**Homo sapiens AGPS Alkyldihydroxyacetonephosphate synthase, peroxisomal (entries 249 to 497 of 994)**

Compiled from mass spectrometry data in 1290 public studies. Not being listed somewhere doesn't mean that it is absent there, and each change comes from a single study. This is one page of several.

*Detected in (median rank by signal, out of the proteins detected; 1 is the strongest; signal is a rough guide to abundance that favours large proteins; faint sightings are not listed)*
OECM-1 cells | no. 1200 of 6700 (1 study)
iPSC-derived cardiac cells | no. 1200 of 6800 (1 study)
hTERT RPE-1 cells | no. 1200 of 7100 (3 studies, 960 to 2100)
786-O cells | no. 510 of 1200 (2 studies, 68 to 950)
BT12 cells | no. 720 of 2400 (1 study)
osteoblasts | no. 1200 of 7100 (1 study)
NIH:OVCAR-3 cells | no. 1000 of 4900 (1 study)
T-REx-293 cells | no. 1300 of 7100 (2 studies, 880 to 1600)
NBL-S cells | no. 930 of 3900 (1 study)
leukemic stem/progenitor cells | no. 1300 of 7800 (1 study)
SH-SY5Y cells | no. 1300 of 7100 (15 studies, middle half 940 to 1700)
JJN-3 cells | no. 1400 of 8400 (1 study)
intestinal organoid monolayers (Homo sapiens with microbial community) | no. 1200 of 6300 (1 study)
monocyte-derived mature dendritic cells (Homo sapiens with Human alphaherpesvirus 1) | no. 940 of 3900 (1 study)
CD34+ hematopoietic stem/progenitor cells | no. 1300 of 7000 (1 study)
ECRF24 cells | no. 870 of 3300 (1 study)
DKFZ-BT40 cells | no. 1100 of 5600 (1 study)
glioblastoma cells | no. 1200 of 6400 (5 studies, 360 to 2200)
MRC-5 cells (Homo sapiens with Simian adenovirus Y25 with Severe acute respiratory syndrome coronavirus 2) | no. 1200 of 5900 (1 study)
H1975 cells | no. 830 of 3000 (1 study)
glioma stem cells | no. 1300 of 7000 (3 studies, 600 to 1600)
HFFF-TERT fibroblasts | no. 1300 of 6900 (2 studies, 1100 to 1500)
iPSC-derived cardioids | no. 1000 of 4600 (1 study)
mature monocyte-derived dendritic cells (Homo sapiens with human herpesvirus 1) | no. 940 of 3800 (1 study)
mature monocyte-derived dendritic cells (Homo sapiens with human herpesvirus 2) | no. 950 of 3800 (1 study)
aortic endothelial cells | no. 1200 of 6100 (2 studies, 620 to 1800)
fibroblasts (Homo sapiens with Murine respirovirus) | no. 1300 of 7300 (1 study)
SW1463 cells | no. 1400 of 8600 (1 study)
HPNE cells | no. 1100 of 4900 (1 study)
NCI-H929 cells | no. 1400 of 8500 (1 study)
SCC13 cells | no. 1000 of 4400 (1 study)
HEK293T cells | no. 1100 of 4700 (48 studies, middle half 880 to 1400)
HEK293 cells | no. 1200 of 5500 (51 studies, middle half 890 to 1500)
KM12C cells | no. 1300 of 6800 (1 study)
SNU-387 cells | no. 1200 of 6300 (2 studies, 1100 to 1300)
H1944 cells | no. 800 of 2700 (1 study)
RT-112 cells | no. 790 of 2600 (2 studies, 340 to 1200)
Panc-1 cells | no. 1200 of 5600 (8 studies, middle half 820 to 1400)
OCI-AML3 cells | no. 1000 of 4300 (3 studies, 920 to 1300)
dental pulp stem cells | no. 1000 of 4400 (1 study)
A375 cells | no. 1200 of 5900 (14 studies, middle half 910 to 1300)
MIA PaCa-2 cells | no. 1200 of 5600 (10 studies, middle half 870 to 1500)
RPTEC/TERT1 cells | no. 900 of 3300 (2 studies, 880 to 930)
adipocytes | no. 960 of 3700 (2 studies, 420 to 1500)
HEL cells | no. 1200 of 5500 (1 study)
HMy2.C1R cells | no. 1400 of 7700 (1 study)
fibroblasts | no. 1200 of 5700 (6 studies, 720 to 2100)
Ramos cells | no. 1100 of 4500 (5 studies, 750 to 2300)
KGN cells | no. 1000 of 4100 (3 studies, 970 to 1300)
DAOY cells | no. 1200 of 5900 (2 studies, 1100 to 1300)
microglia | no. 1300 of 7200 (1 study)
neural stem cells | no. 1400 of 8400 (2 studies, 1400 to 1500)
CD34+ bone marrow cells | no. 1000 of 4100 (1 study)
iPSC-derived macrophages | no. 1100 of 4500 (4 studies, 910 to 1200)
granulosa cells | no. 1000 of 4000 (4 studies, 480 to 1800)
HGEK-16 gingival keratinocytes | no. 880 of 3100 (1 study)
HFFF-TERT fibroblasts (Homo sapiens with Vaccinia virus) | no. 1300 of 6900 (2 studies, 1100 to 1600)
AGS cells | no. 1200 of 5300 (3 studies, 1100 to 1400)
NT2 cells | no. 1200 of 6100 (2 studies, 790 to 1700)
HGEK-16 gingival keratinocytes (Homo sapiens with Aggregatibacter aphrophilus) | no. 930 of 3300 (1 study)
Huh-7 Lunet cells | no. 840 of 2700 (1 study)
AsPC-1 cells | no. 1000 of 4000 (3 studies, 890 to 1800)
Patu-T cells | no. 850 of 2800 (1 study)
PNT1A cells | no. 1200 of 5300 (1 study)
WM-266-4 cells | no. 810 of 2500 (1 study)
MEG-01 cells | no. 1400 of 7300 (2 studies, 1300 to 1500)
KMS-34 cells | no. 1100 of 4700 (1 study)
HPB-ALL cells | no. 930 of 3200 (1 study)
BLM cells | no. 1400 of 7700 (1 study)
iPSC-derived astrocytes (Homo sapiens with JC polyomavirus) | no. 1400 of 7600 (1 study)
kidney tubulointerstitium | no. 1300 of 6800 (1 study)
HSB-2 cells | no. 940 of 3300 (1 study)
naive pluripotent stem cells | no. 1100 of 4300 (1 study)
skin-derived mast cells | no. 1000 of 4100 (1 study)
H1299 cells | no. 1400 of 7300 (3 studies, 1000 to 1500)
NLF cells | no. 980 of 3600 (1 study)
dermal lymphatic endothelial cells | no. 1100 of 4600 (1 study)
pancreatic stellate cells | no. 1100 of 4200 (1 study)
HGEK-16 gingival keratinocytes (Homo sapiens with Aggregatibacter actinomycetemcomitans) | no. 950 of 3300 (1 study)
imBMEP-A cells | no. 980 of 3500 (1 study)
A549 cells (Homo sapiens with Severe acute respiratory syndrome coronavirus 2) | no. 1100 of 4100 (4 studies, 670 to 1400)
cultured adipocytes | no. 1300 of 6000 (1 study)
H4 neuroglioma cells | no. 980 of 3500 (1 study)
UPMM3 cells | no. 940 of 3200 (1 study)
lymphoblastoid cells | no. 1000 of 3600 (2 studies, 580 to 1400)
SUP-T1 cells | no. 860 of 2700 (2 studies, 760 to 970)
platelets | no. 960 of 3300 (6 studies, 750 to 1500)
OCI-Ly1 cells | no. 1500 of 7900 (1 study)
adipose tissue mast cells | no. 910 of 3000 (1 study)
pluripotent stem cells | no. 1300 of 5600 (1 study)
PC-3 and PC-3M cells | no. 860 of 2600 (1 study)
Tig120 fibroblasts | no. 980 of 3500 (1 study)
K562 cells | no. 1300 of 5900 (23 studies, middle half 840 to 1700)
IGROV1 cells | no. 1200 of 5200 (1 study)
SK-MEL-2 cells | no. 1400 of 6600 (1 study)
SEM cells | no. 1500 of 8100 (1 study)
A549-hACE2 cells (Homo sapiens with Severe acute respiratory syndrome coronavirus 2) | no. 1400 of 6700 (1 study)
UMRC-2 cells | no. 820 of 2400 (1 study)
MCF10A cells | no. 1300 of 5600 (9 studies, middle half 1100 to 1500)
trophectoderm stem cells | no. 920 of 3000 (1 study)
EGI-1 cells | no. 1300 of 5800 (1 study)
tumor pericytes | no. 1300 of 5600 (1 study)
blood neutrophils | no. 1000 of 3800 (9 studies, middle half 920 to 1400)
ES-2 cells | no. 1200 of 4800 (1 study)
ME-1 cells | no. 1300 of 5800 (1 study)
BJ fibroblasts | no. 840 of 2500 (1 study)
A549-hACE2 cells | no. 1400 of 6700 (1 study)
NCI-H660 cells | no. 1700 of 9500 (1 study)
iPSC-derived neurons | no. 1400 of 6800 (6 studies, 550 to 1800)
peripheral blood mononuclear cells | no. 1300 of 6100 (4 studies, 1300 to 2000)
LPS141 cells | no. 1400 of 6600 (1 study)
tumor-associated macrophages | no. 1200 of 4700 (2 studies, 660 to 1700)
CD8+ CAR-T cells | no. 1400 of 6400 (1 study)
colon cancer cells | no. 1400 of 6100 (1 study)
MelJuSo cells | no. 1200 of 5000 (2 studies, 820 to 1600)
ARPE-19 cells | no. 1400 of 6600 (2 studies, 870 to 2000)
SeAx cells | no. 1000 of 3500 (1 study)
bone marrow plasma cells | no. 1300 of 5900 (1 study)
A431 cells | no. 1400 of 6200 (4 studies, 680 to 1800)
iPSC-derived microglia | no. 1200 of 4800 (4 studies, 880 to 1800)
MNT-1 cells | no. 1300 of 5800 (2 studies, 710 to 1900)
neural progenitor cells | no. 1300 of 5700 (5 studies, 680 to 2200)
patient-derived glioblastoma cells | no. 1100 of 4100 (1 study)
HFFF-TERT fibroblasts (Homo sapiens with human cytomegalovirus) | no. 1300 of 5800 (1 study)
NB1 cells | no. 1600 of 8300 (2 studies, 1200 to 2000)
occipital artery | no. 1100 of 4200 (1 study)
mobilized peripheral blood CD34+ cells | no. 1600 of 8300 (1 study)
A375R cells | no. 1300 of 5600 (1 study)
OVCAR-8 cells | no. 1400 of 6000 (3 studies, 780 to 2200)
SW48 cells | no. 1000 of 3400 (1 study)
MDA-MB-231-LM2 cells | no. 1300 of 5600 (1 study)
U-87 MG cells | no. 1300 of 5200 (4 studies, 1100 to 1400)
KARPAS-45 cells | no. 1000 of 3400 (1 study)
NCI-H1975 cells | no. 1300 of 5500 (2 studies, 870 to 1800)
T2 cells | no. 1200 of 4700 (1 study)
RCC4 cells | no. 1400 of 6300 (1 study)
peripheral blood leukocytes | no. 1100 of 4100 (1 study)
bone marrow mesenchymal stem cells | no. 1100 of 4000 (3 studies, 980 to 1300)
midbrain organoids | no. 1400 of 6300 (1 study)
HFFF2 cells (Homo sapiens with Human betaherpesvirus 5) | no. 1500 of 6800 (1 study)
prostate cancer cells | no. 1600 of 8400 (2 studies, 760 to 2500)
endothelial colony forming cells | no. 1600 of 8300 (1 study)
SCC-25 cells | no. 1000 of 3300 (1 study)
Jurkat cells | no. 1400 of 6200 (17 studies, middle half 990 to 1500)
RPE1 cells | no. 1000 of 3000 (5 studies, 880 to 1700)
bronchial epithelial cells | no. 1100 of 3700 (3 studies, 880 to 1100)
intracellular in epithelial cells (Pseudomonas aeruginosa with Homo sapiens) | no. 1200 of 4200 (1 study)
CaOV3 cells | no. 1300 of 5000 (1 study)
HGEK-16 gingival keratinocytes (Homo sapiens with Aggregatibacter aphrophilus with Aggregatibacter actinomycetemcomitans) | no. 1000 of 3300 (1 study)
umbilical vein endothelial cells | no. 1300 of 5400 (5 studies, 820 to 1500)
cardiac endothelial cells | no. 1700 of 8400 (1 study)
OPM-2 cells | no. 1600 of 8100 (1 study)
prostate tumor orthograft (Homo sapiens with Mus musculus) | no. 990 of 3000 (1 study)
SK-MEL-147 cells | no. 1600 of 8000 (1 study)
epithelial cells | no. 980 of 2900 (1 study)
dermal fibroblasts | no. 1300 of 5300 (10 studies, middle half 1000 to 1600)
NCI-H292 cells | no. 830 of 2000 (1 study)
BT40 cells | no. 1300 of 4600 (1 study)
brain endothelial cells | no. 1700 of 8500 (1 study)
HEK293T cells (Homo sapiens with Human immunodeficiency virus 2) | no. 520 of 810 (1 study)
astrocytes (Homo sapiens with Human immunodeficiency virus 1 with Severe acute respiratory syndrome coronavirus 2) | no. 1400 of 5600 (1 study)
mesangial cells | no. 1500 of 6800 (1 study)
kidney endothelial cells | no. 1700 of 8500 (1 study)
Ewing sarcoma xenograft tumors (Homo sapiens with Mus musculus) | no. 1400 of 5600 (1 study)
LX-2 cells | no. 1600 of 7300 (2 studies, 1000 to 2200)
skin fibroblasts | no. 1200 of 4100 (9 studies, middle half 980 to 1500)
ALL-SIL cells | no. 1100 of 3300 (1 study)
sputum | no. 960 of 2600 (1 study)
pericytes | no. 1500 of 6500 (1 study)
MM.1S cells | no. 1400 of 5600 (8 studies, middle half 1300 to 1900)
H9 embryonic stem cells | no. 1300 of 4600 (1 study)
lung adenocarcinoma cells | no. 1600 of 7100 (2 studies, 640 to 2500)
lung endothelial cells | no. 1700 of 8500 (1 study)
SK-N-SH cells | no. 1100 of 3300 (1 study)
iPSC-derived dopaminergic neurons | no. 1800 of 8800 (1 study)
pancreatic tumor | no. 1700 of 8200 (2 studies, 1200 to 2200)
gastric tumor tissue | no. 740 of 1500 (1 study)
MFM223 and MDA-MB-231 cells | no. 1600 of 6900 (1 study)
MDA-MB-468 cells | no. 1400 of 5600 (5 studies, 860 to 1800)
Flp-In 293 cells | no. 1700 of 7700 (1 study)
SK-N-SH cells (Homo sapiens with West Nile virus) | no. 1100 of 3200 (1 study)
organotypic epidermis | no. 1600 of 6700 (1 study)
SK-N-SH cells (Homo sapiens with Japanese encephalitis virus) | no. 1100 of 3200 (1 study)
sonicate fluid | no. 1000 of 2700 (1 study)
astrocytes (Homo sapiens with Severe acute respiratory syndrome coronavirus 2) | no. 1400 of 5600 (1 study)
cancer-associated fibroblasts | no. 1600 of 6700 (2 studies, 1000 to 2100)
blood platelets | no. 980 of 2600 (4 studies, 760 to 1300)
OV81.2 cells | no. 1600 of 7200 (1 study)
THP-1 cells (Homo sapiens with Mycobacterium marinum) | no. 1100 of 3100 (1 study)
CD4+ CAR-T cells | no. 1400 of 5100 (1 study)
cholangiocytes | no. 1700 of 7500 (1 study)
HBEC3-KT cells | no. 1300 of 4600 (1 study)
RERF-LC-KJ cells | no. 1100 of 3300 (1 study)
skin organoid epidermis | no. 1600 of 7100 (1 study)
iPSC-derived podocytes | no. 1100 of 3400 (1 study)
metastatic pancreatic ductal adenocarcinoma tumor | no. 1600 of 7000 (1 study)
lung tumor | no. 1400 of 4700 (5 studies, 920 to 2800)
SK-HEP-1 cells | no. 1200 of 3600 (1 study)
dermal microvascular endothelial cells | no. 1600 of 6700 (2 studies, 740 to 2500)
JeKo-1 cells | no. 1500 of 5500 (1 study)
HMC3 cells | no. 1800 of 8100 (2 studies, 1200 to 2400)
iPSC-derived cardiomyocytes | no. 1400 of 4600 (8 studies, middle half 1200 to 1500)
H460 cells | no. 1400 of 4800 (2 studies, 650 to 2100)
KM12SM cells | no. 1600 of 6700 (1 study)
NCI-H2030 cells | no. 1500 of 5600 (2 studies, 1100 to 1900)
neutrophils | no. 1100 of 3100 (4 studies, 850 to 1400)
HPAF-II cells | no. 1000 of 2700 (3 studies, 850 to 1400)
AC16 cells (Homo sapiens with Severe acute respiratory syndrome coronavirus 2) | no. 1300 of 4400 (1 study)
UM-UC-3 cells | no. 1300 of 4100 (2 studies, 660 to 1900)
QH cells | no. 1200 of 3500 (1 study)
breast cell lines | no. 980 of 2300 (1 study)
bone marrow | no. 1200 of 3800 (2 studies, 1200 to 1300)
NCI-H1650 cells | no. 1200 of 3300 (1 study)
monocyte-derived dendritic cells | no. 930 of 2100 (1 study)
Merkel cell carcinoma xenograft tumor (Homo sapiens with Mus musculus) | no. 2100 of 11000 (1 study)
liver metastasis | no. 1700 of 7000 (1 study)
LN-229 cells | no. 1100 of 2900 (1 study)
liver microtissues | no. 740 of 1300 (1 study)
PL45 cells | no. 1000 of 2500 (1 study)
pancreatic ductal adenocarcinoma xenograft (Homo sapiens with Mus musculus) | no. 1100 of 2800 (1 study)
blood outgrowth endothelial cells | no. 1900 of 8300 (1 study)
HFF-1 cells (Homo sapiens with Human betaherpesvirus 5) | no. 1500 of 5100 (1 study)
hepatocyte-like cells | no. 1200 of 3300 (1 study)
BEAS-2B cells | no. 1500 of 5100 (2 studies, 1400 to 1500)
skeletal muscle myotubes | no. 1200 of 3400 (2 studies, 700 to 1700)
RPMI-8226 cells | no. 1600 of 6200 (2 studies, 1200 to 2000)
differentiated neural progenitor cells | no. 1600 of 5900 (1 study)
SUIT-2.028 cells | no. 870 of 1700 (1 study)
nasal epithelium ALI culture | no. 1400 of 4300 (1 study)
HPDE cells | no. 1000 of 2500 (1 study)
T cells | no. 1300 of 3900 (6 studies, 740 to 1800)
MO3.13 cells | no. 900 of 1800 (4 studies, 800 to 1200)
Ewing sarcoma cells | no. 1800 of 7300 (1 study)
nasal epithelium ALI culture (Homo sapiens with Severe acute respiratory syndrome coronavirus 2) | no. 1400 of 4300 (1 study)
BeWo b30 cells | no. 1300 of 4000 (1 study)
pancreatic tumor epithelium | no. 1200 of 3200 (1 study)
meibomian gland carcinoma cells | no. 1300 of 3800 (1 study)
trophoblast stem cells | no. 1500 of 5200 (2 studies, 960 to 2100)
MAST109 cells | no. 2000 of 8700 (1 study)
induced neurons | no. 1600 of 5900 (5 studies, 1200 to 2200)
liver endothelial cells | no. 2000 of 8400 (1 study)
C1R cells | no. 1000 of 2200 (1 study)
SCC61 cells | no. 1200 of 3300 (1 study)
ChiPS4 cells | no. 1300 of 3900 (1 study)
3D bone model | no. 1200 of 3300 (1 study)
trophectoderm-like cells | no. 2000 of 8600 (1 study)
hematopoietic stem cells | no. 1300 of 3500 (1 study)
cerebral organoids | no. 1600 of 5700 (8 studies, middle half 1200 to 2000)
astrocytes | no. 1400 of 4000 (3 studies, 1300 to 1700)